SYPL1, Synaptophysin-like protein 1 in Homo sapiens (entries 1 to 287 of 863)

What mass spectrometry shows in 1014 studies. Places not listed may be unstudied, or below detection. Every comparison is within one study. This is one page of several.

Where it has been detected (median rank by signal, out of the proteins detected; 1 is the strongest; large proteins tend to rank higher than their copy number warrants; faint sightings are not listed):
- OE19 cells  no. 100 of 3200 (1 study)
- sperm  no. 170 of 3300 (8 studies, middle half 130 to 230)
- adrenal gland  no. 270 of 6300 (3 studies, 260 to 2200)
- urinary bladder  no. 240 of 4600 (1 study)
- prostate cancer organoids  no. 360 of 7100 (1 study)
- appendix  no. 200 of 2000 (1 study)
- olfactory mucosa  no. 270 of 3300 (1 study)
- AML cells  no. 370 of 6000 (3 studies, 320 to 880)
- H441 cells  no. 430 of 7600 (3 studies, 270 to 980)
- CaOV3 cells  no. 360 of 5000 (1 study)
- cultured adipocytes  no. 420 of 6000 (1 study)
- brainstem  no. 360 of 4000 (1 study)
- temporal artery  no. 380 of 4200 (1 study)
- B cells  no. 300 of 2400 (2 studies, 87 to 520)
- liver metastasis  no. 520 of 7000 (1 study)
- seminal vesicle  no. 280 of 1800 (1 study)
- mobilized peripheral blood CD34+ cells  no. 590 of 8300 (1 study)
- bone marrow  no. 400 of 3800 (2 studies, 260 to 550)
- liver endothelial cells  no. 610 of 8400 (1 study)
- diffuse intrinsic pontine glioma cells  no. 390 of 3300 (1 study)
- aortic valve  no. 430 of 3800 (1 study)
- KURAMOCHI cells  no. 500 of 5100 (1 study)
- OVSAHO cells  no. 500 of 5000 (1 study)
- brain endothelial cells  no. 670 of 8500 (1 study)
- cardiac fibroblasts  no. 460 of 3900 (1 study)
- blood outgrowth endothelial cells  no. 660 of 8300 (1 study)
- occipital artery  no. 470 of 4200 (1 study)
- blood  no. 430 of 3400 (1 study)
- prostate  no. 510 of 4700 (2 studies, 500 to 520)
- 3D bone model  no. 430 of 3300 (1 study)
- EBC-1 cells  no. 530 of 5000 (2 studies, 270 to 790)
- MNT-1 cells  no. 570 of 5800 (2 studies, 500 to 640)
- limbal epithelial stem cells  no. 480 of 4100 (1 study)
- melanoma  no. 660 of 7300 (3 studies, 450 to 3000)
- patient-derived tumoroids  no. 640 of 6600 (1 study)
- SCC-25 cells  no. 450 of 3300 (1 study)
- kidney endothelial cells  no. 720 of 8500 (1 study)
- cardiac endothelial cells  no. 720 of 8400 (1 study)
- hTERT-BJ-5ta fibroblasts  no. 380 of 2300 (1 study)
- left ventricle myocardium  no. 430 of 2800 (1 study)
- IGROV1 cells  no. 580 of 5200 (1 study)
- LGG275 astrocytoma cells  no. 600 of 5300 (1 study)
- lung endothelial cells  no. 760 of 8500 (1 study)
- ABC-1 cells  no. 480 of 3300 (1 study)
- SK-BR-3 cells  no. 620 of 5600 (3 studies, 410 to 2500)
- articular chondrocytes  no. 710 of 7200 (1 study)
- leukemic stem/progenitor cells  no. 760 of 7800 (1 study)
- ES-2 cells  no. 600 of 4800 (1 study)
- blood neutrophils  no. 570 of 3900 (8 studies, middle half 530 to 830)
- MDA-MB-415 cells  no. 580 of 4000 (1 study)
- lung adenocarcinoma cells  no. 690 of 5600 (3 studies, 420 to 2400)
- semen  no. 390 of 1800 (1 study)
- JHOC-5 cells  no. 770 of 6900 (2 studies, 470 to 1100)
- NCI-H23 cells  no. 700 of 5400 (2 studies, 640 to 770)
- PSN1 cells  no. 900 of 8900 (1 study)
- colorectal adenoma  no. 690 of 5200 (2 studies, 400 to 980)
- rectal cancer  no. 610 of 4000 (1 study)
- glomeruli  no. 560 of 3300 (2 studies, 270 to 840)
- thoracic aorta  no. 820 of 6800 (1 study)
- jejunal enteroids  no. 830 of 6700 (1 study)
- dentate gyrus  no. 710 of 4900 (1 study)
- HCCLM3 cells  no. 770 of 5800 (1 study)
- MEG-01 cells  no. 880 of 7300 (2 studies, 770 to 990)
- gingival epithelial cells  no. 350 of 1100 (1 study)
- medulla oblongata  no. 560 of 2900 (1 study)
- synovial fibroblasts  no. 590 of 3200 (2 studies, 130 to 1000)
- colon goblet cells  no. 870 of 6800 (1 study)
- NIH:OVCAR-3 cells  no. 740 of 4900 (1 study)
- skeletal muscle myotubes  no. 640 of 3600 (1 study)
- placenta barrier model  no. 900 of 7000 (1 study)
- endothelial colony forming cells  no. 980 of 8300 (1 study)
- SW480 cells  no. 930 of 7400 (6 studies, 760 to 3400)
- LX-2 cells  no. 930 of 7300 (2 studies, 550 to 1300)
- tonsil  no. 650 of 3600 (2 studies, 580 to 720)
- CuFi-5 cells  no. 670 of 3700 (1 study)
- MFM223 and MDA-MB-231 cells  no. 930 of 6900 (1 study)
- oral squamous cell carcinoma  no. 780 of 4600 (1 study)
- MOLM-13 cells  no. 880 of 5800 (3 studies, 540 to 2400)
- sputum  no. 550 of 2200 (2 studies, 340 to 750)
- SNU-387 cells  no. 930 of 6300 (2 studies, 810 to 1100)
- NCI-H292 cells  no. 900 of 6000 (1 study)
- dermal fibroblasts  no. 920 of 5800 (7 studies, 380 to 1100)
- H1299 cells  no. 930 of 5900 (2 studies, 910 to 940)
- parietal cortex  no. 740 of 3700 (1 study)
- microglia  no. 1000 of 7200 (1 study)
- intestinal organoid monolayers (Homo sapiens with microbial community)  no. 990 of 6300 (1 study)
- jejunal mucosa  no. 1000 of 6400 (1 study)
- breast  no. 890 of 5000 (2 studies, 780 to 990)
- iPSC-derived microglia  no. 1000 of 6500 (3 studies, 930 to 4200)
- esophageal epithelium  no. 630 of 2500 (1 study)
- hCMEC/D3 cells  no. 940 of 5500 (2 studies, 600 to 1300)
- urine  no. 600 of 2200 (5 studies, 210 to 1000)
- RERF-LC-KJ cells  no. 730 of 3300 (1 study)
- HT-29 cells  no. 1100 of 7500 (5 studies, 810 to 1800)
- head and neck squamous cell carcinoma tumor  no. 1200 of 9200 (1 study)
- femoral artery  no. 770 of 3600 (1 study)
- right atrial appendage  no. 800 of 3900 (1 study)
- substantia nigra  no. 730 of 3200 (2 studies, 480 to 970)
- Huh7 cells  no. 1100 of 7400 (9 studies, middle half 710 to 2300)
- iPSC-derived endothelial cells  no. 1100 of 6700 (1 study)
- skeletal muscle  no. 710 of 3000 (9 studies, middle half 660 to 970)
- inner limiting membrane  no. 340 of 670 (1 study)
- brain  no. 900 of 4700 (5 studies, 430 to 2700)
- endometrium  no. 830 of 4000 (1 study)
- hepatic stellate cells  no. 1100 of 6400 (1 study)
- myocardium  no. 1000 of 6000 (1 study)
- pancreatic cancer cells  no. 1000 of 5900 (2 studies, 540 to 1500)
- meibomian gland carcinoma cells  no. 820 of 3800 (1 study)
- HaCaT cells  no. 1100 of 6600 (5 studies, 800 to 4200)
- myotubes  no. 810 of 3700 (2 studies, 750 to 880)
- duodenum  no. 520 of 1500 (1 study)
- anus  no. 690 of 2600 (1 study)
- neutrophils  no. 780 of 3200 (3 studies, 600 to 1400)
- high-grade glioma  no. 920 of 4600 (1 study)
- chronic lymphocytic leukemia cells  no. 840 of 3800 (3 studies, 190 to 1100)
- HGEK-16 gingival keratinocytes (Homo sapiens with Aggregatibacter aphrophilus with Aggregatibacter actinomycetemcomitans)  no. 790 of 3300 (1 study)
- white matter  no. 830 of 3600 (3 studies, 560 to 4200)
- ovary  no. 830 of 3600 (2 studies, 710 to 960)
- dermal microvascular endothelial cells  no. 1100 of 6700 (2 studies, 580 to 1700)
- Panc-1 cells  no. 1100 of 6600 (5 studies, 1000 to 2900)
- iPSC-derived cardiomyocyte differentiation culture  no. 930 of 4400 (1 study)
- cholangiocytes  no. 1200 of 7500 (1 study)
- adipose tissue mast cells  no. 770 of 3000 (1 study)
- fibroblasts  no. 1100 of 5700 (6 studies, 390 to 4600)
- HUVEC  no. 1200 of 6500 (5 studies, 770 to 4200)
- HL-60 cells  no. 1100 of 5400 (5 studies, 450 to 2700)
- temporal cortex  no. 1000 of 4800 (2 studies, 860 to 1100)
- CHLA-266 cells  no. 760 of 2700 (1 study)
- U-87 MG cells  no. 1300 of 7900 (2 studies, 1000 to 1500)
- skin  no. 830 of 3300 (8 studies, middle half 650 to 1000)
- glomerulus  no. 760 of 2700 (2 studies, 560 to 970)
- primary hepatocytes  no. 1100 of 5400 (2 studies, 940 to 1200)
- VCaP cells  no. 1200 of 6300 (2 studies, 720 to 1600)
- epidermal keratinocytes  no. 860 of 3400 (2 studies, 480 to 1200)
- stem cell-derived islets  no. 1000 of 4700 (1 study)
- transplanted colon organoids  no. 1000 of 4700 (1 study)
- NCH82 cells  no. 760 of 2600 (1 study)
- kidney  no. 820 of 3000 (7 studies, 350 to 1700)
- OMM2.3 cells  no. 870 of 3300 (1 study)
- skin mast cells  no. 830 of 2900 (1 study)
- IMR-90 cells  no. 1300 of 7500 (1 study)
- alveoli  no. 570 of 1400 (1 study)
- pluripotent stem cells  no. 1200 of 5600 (1 study)
- glioblastoma cells  no. 1100 of 5000 (6 studies, 560 to 3700)
- amniotic fluid cells  no. 800 of 2700 (1 study)
- anterior lens capsule  no. 1100 of 5500 (1 study)
- LN-229 cells  no. 830 of 2900 (1 study)
- jejunal enterocytes  no. 1200 of 6200 (1 study)
- OV231 cells  no. 1300 of 7200 (1 study)
- bone marrow mesenchymal stromal cells  no. 1100 of 4800 (2 studies, 480 to 1700)
- patient-derived glioblastoma cells  no. 1000 of 4100 (1 study)
- Calu-3 cells  no. 1400 of 7400 (2 studies, 570 to 2200)
- HFE145 cells  no. 780 of 2400 (1 study)
- PEO1 cells  no. 1300 of 6300 (1 study)
- hESC-derived organoids  no. 1400 of 7200 (1 study)
- carotid atherosclerotic plaque  no. 890 of 3000 (2 studies, 840 to 940)
- Hs 766T cells  no. 800 of 2400 (2 studies, 460 to 1100)
- type 1 skeletal muscle fibers  no. 710 of 1900 (1 study)
- iPSC-derived macrophages  no. 1100 of 4500 (4 studies, 360 to 2400)
- HGEK-16 gingival keratinocytes (Homo sapiens with Aggregatibacter aphrophilus)  no. 950 of 3300 (1 study)
- SW1463 cells  no. 1500 of 8600 (1 study)
- AGS cells  no. 1200 of 5300 (3 studies, 750 to 1400)
- HGEK-16 gingival keratinocytes  no. 920 of 3100 (1 study)
- pancreas  no. 1300 of 6300 (2 studies, 420 to 2200)
- aortic endothelial cells  no. 1300 of 6100 (2 studies, 780 to 1800)
- intracellular in epithelial cells (Pseudomonas aeruginosa with Homo sapiens)  no. 1100 of 4200 (1 study)
- foreskin fibroblasts  no. 910 of 3000 (3 studies, 880 to 4600)
- testis  no. 1000 of 3900 (2 studies, 480 to 1600)
- amnion  no. 770 of 2100 (1 study)
- AML blasts  no. 1300 of 5800 (2 studies, 290 to 2300)
- DU145 cells  no. 1300 of 6200 (2 studies, 460 to 2200)
- Burkitt lymphoma tumor  no. 1200 of 4900 (1 study)
- RT-112 cells  no. 860 of 2600 (2 studies, 630 to 1100)
- KM12SM cells  no. 1400 of 6700 (1 study)
- gingival fibroblasts (Homo sapiens with Human alphaherpesvirus 1)  no. 1200 of 5200 (1 study)
- HEK293 Flp-In cells  no. 1600 of 8400 (1 study)
- BT-549 cells  no. 1200 of 5200 (2 studies, 1200 to 1300)
- PC-3 cells  no. 1200 of 5200 (9 studies, middle half 1000 to 1400)
- MCF-7 cells  no. 1300 of 5400 (24 studies, middle half 720 to 2000)
- HGEK-16 gingival keratinocytes (Homo sapiens with Aggregatibacter actinomycetemcomitans)  no. 990 of 3300 (1 study)
- A2780 cells  no. 1500 of 7300 (3 studies, 570 to 2500)
- epidermis  no. 820 of 2200 (2 studies, 740 to 900)
- CD4+ T cells  no. 1500 of 7700 (3 studies, 1100 to 1800)
- brain microvascular endothelial cells  no. 1200 of 4900 (5 studies, 770 to 1900)
- N/TERT-1 keratinocytes  no. 1400 of 6900 (1 study)
- differentiated neurons  no. 990 of 3200 (1 study)
- EA.hy926 cells  no. 1500 of 7900 (2 studies, 1100 to 1900)
- HCC1937 cells  no. 1100 of 4100 (1 study)
- naive B cells  no. 1000 of 3300 (2 studies, 470 to 1500)
- A549-ACE2 cells (Homo sapiens with Severe acute respiratory syndrome-related coronavirus)  no. 1300 of 5700 (1 study)
- sweat  no. 540 of 920 (2 studies, 520 to 550)
- HPAF-II cells  no. 920 of 2700 (3 studies, 910 to 1100)
- pancreatic duct-like organoids  no. 1200 of 4200 (1 study)
- SH-SY5Y cells  no. 1600 of 8000 (6 studies, 920 to 5500)
- enteroids  no. 1400 of 6300 (1 study)
- prostate cancer cells  no. 1600 of 8400 (2 studies, 880 to 2400)
- KM12C cells  no. 1500 of 6800 (1 study)
- vertebra  no. 1400 of 5700 (1 study)
- epiretinal membrane  no. 610 of 1200 (1 study)
- RCC4 cells  no. 1400 of 6300 (1 study)
- OVCAR-3 cells  no. 1700 of 8700 (2 studies, 820 to 2500)
- THP-1 cells  no. 1300 of 5100 (9 studies, middle half 1000 to 2200)
- GAMG cells  no. 1500 of 7000 (2 studies, 1300 to 1800)
- bladder cancer cell lines  no. 1300 of 4900 (1 study)
- Ewing sarcoma cells  no. 1600 of 7300 (1 study)
- proximal tubular epithelial cells  no. 1500 of 6400 (1 study)
- low-density neutrophils  no. 1000 of 3200 (1 study)
- bone marrow stromal stem cells  no. 1100 of 3700 (1 study)
- pelvis  no. 1400 of 5400 (1 study)
- WM239A cells  no. 1600 of 7200 (1 study)
- monocyte-derived macrophages  no. 1400 of 5800 (5 studies, 500 to 2200)
- colon  no. 1200 of 4400 (5 studies, 200 to 1800)
- peripheral blood mononuclear cells  no. 1400 of 5500 (4 studies, 300 to 3900)
- lung microvascular endothelial cells  no. 1300 of 4600 (1 study)
- uterosacral ligament  no. 550 of 870 (1 study)
- MV4-11 cells  no. 1500 of 6300 (6 studies, 790 to 2500)
- subcutaneous adipose tissue  no. 1300 of 4800 (2 studies, 810 to 1800)
- skull  no. 1300 of 5100 (1 study)
- SaOS-2 cells  no. 1400 of 5400 (2 studies, 1000 to 1700)
- AsPC-1 cells  no. 930 of 2500 (1 study)
- Kasumi-1 cells  no. 1400 of 5200 (2 studies, 960 to 1700)
- esophagus  no. 1200 of 3800 (4 studies, 230 to 2900)
- thyroid gland  no. 1200 of 4100 (2 studies)
- osteoblasts  no. 1600 of 7100 (1 study)
- EGI-1 cells  no. 1400 of 5800 (1 study)
- thyroid  no. 880 of 2200 (1 study)
- 1321N1 cells  no. 2000 of 11000 (1 study)
- colon submucosa/wall  no. 1000 of 3000 (1 study)
- skeletal muscle fibers  no. 1100 of 3200 (1 study)
- neuroepithelial stem cells  no. 1100 of 3200 (1 study)
- small airway  no. 980 of 2600 (1 study)
- oocytes  no. 840 of 1900 (1 study)
- infrarenal aorta  no. 930 of 2300 (1 study)
- lung  no. 1400 of 5300 (6 studies, 220 to 3800)
- HFF-1 cells (Homo sapiens with Human betaherpesvirus 5)  no. 1400 of 5100 (1 study)
- RD cells  no. 1700 of 7700 (2 studies, 960 to 2500)
- pancreatic tumor epithelium  no. 1100 of 3200 (1 study)
- epithelium overlying fibroblastic foci  no. 980 of 2500 (1 study)
- CD8+ CAR-T cells  no. 1600 of 6400 (1 study)
- adipocytes  no. 1200 of 3700 (2 studies, 330 to 2100)
- meninges  no. 1000 of 2800 (2 studies, 640 to 1400)
- craniopharyngioma  no. 1200 of 3600 (1 study)
- left ventricle  no. 1400 of 5300 (4 studies, 990 to 2500)
- lung tumor  no. 1400 of 4700 (5 studies, 580 to 2200)
- MCF10A cells  no. 1600 of 6300 (7 studies, 610 to 3200)
- ovarian tumor  no. 1700 of 7300 (3 studies, 490 to 2500)
- glioblastoma stem cells  no. 990 of 2500 (1 study)
- hepatocyte-like cells  no. 1100 of 3300 (1 study)
- visceral adipose tissue  no. 970 of 2400 (2 studies, 840 to 1100)
- MKN45 cells  no. 990 of 2400 (1 study)
- mitral valve  no. 1100 of 3000 (1 study)
- keratinocytes  no. 1300 of 4000 (3 studies, 660 to 1800)
- nasal epithelium ALI culture (Homo sapiens with Severe acute respiratory syndrome coronavirus 2)  no. 1300 of 4300 (1 study)
- OE33 cells  no. 1400 of 4600 (2 studies, 750 to 2000)
- umbilical vein endothelial cells  no. 1500 of 5600 (4 studies, 820 to 1900)
- VM-Cub-1 cells  no. 990 of 2400 (1 study)
- BT-474 cells  no. 1600 of 6100 (3 studies, 860 to 2800)
- nasal epithelium ALI culture  no. 1300 of 4300 (1 study)
- H460 cells  no. 1700 of 6500 (1 study)
- bronchoalveolar lavage fluid  no. 1200 of 3200 (2 studies, 860 to 1500)
- ME-1 cells  no. 1600 of 5800 (1 study)
- SK-MEL-28 cells  no. 1700 of 7000 (2 studies, 1300 to 2100)
- HSC-6 cells  no. 1200 of 3200 (1 study)
- BT40 cells  no. 1400 of 4600 (1 study)
- U251 cells  no. 1500 of 5400 (3 studies, 740 to 2400)
- brown adipocytes  no. 1100 of 3100 (1 study)
- BT12 cells  no. 1000 of 2400 (1 study)
- skin organoid epidermis  no. 1700 of 7100 (1 study)
- valve interstitial cells  no. 1800 of 7600 (1 study)
- muscle-tendon tissue  no. 1100 of 3000 (1 study)
- mature monocyte-derived dendritic cells (Homo sapiens with human herpesvirus 1)  no. 1300 of 3800 (1 study)
- OPM-2 cells  no. 1900 of 8100 (1 study)
- Ramos cells  no. 1600 of 5500 (4 studies, 730 to 3000)
- HMy2.C1R cells  no. 1800 of 7700 (1 study)
- bile duct  no. 1400 of 4600 (1 study)
- liver sinusoidal endothelial cells  no. 1700 of 6800 (1 study)
- kidney cortex  no. 1400 of 4600 (2 studies, 1100 to 1800)
- OKF6/TERT1 cells  no. 1400 of 4100 (1 study)
- iPSC-derived cardiomyocytes  no. 1700 of 6200 (5 studies, 1000 to 3900)
- monocyte-derived mature dendritic cells  no. 1300 of 3900 (1 study)
- skin fibroblasts  no. 1400 of 4300 (6 studies, 610 to 3000)
- HBLAK cells  no. 1100 of 2400 (1 study)
- cerebral cortex  no. 1600 of 5500 (4 studies, 400 to 2300)
- gastric cancer cell lines  no. 1900 of 7500 (1 study)
- THP-1 macrophages  no. 1500 of 4800 (6 studies, 1000 to 1900)
- hepatic progenitor cells  no. 1300 of 3400 (1 study)
- bronchial epithelial cells (Homo sapiens with Severe acute respiratory syndrome-related coronavirus)  no. 1600 of 5400 (1 study)